Proteus mirabilis dnaN (Beta sliding clamp) [P22838]

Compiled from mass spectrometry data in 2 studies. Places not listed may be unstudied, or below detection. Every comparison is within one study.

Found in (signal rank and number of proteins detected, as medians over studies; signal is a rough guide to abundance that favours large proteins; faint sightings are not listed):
* cultured cells  rank 580 of 1700 (1 study)
* biofilm (Proteus mirabilis with Escherichia coli)  rank 1100 of 5300 (1 study)
* biofilm (Proteus mirabilis with Escherichia coli with Enterococcus faecalis)  rank 1200 of 5700 (1 study)
* biofilm (Proteus mirabilis with Enterococcus faecalis)  rank 1200 of 5000 (1 study)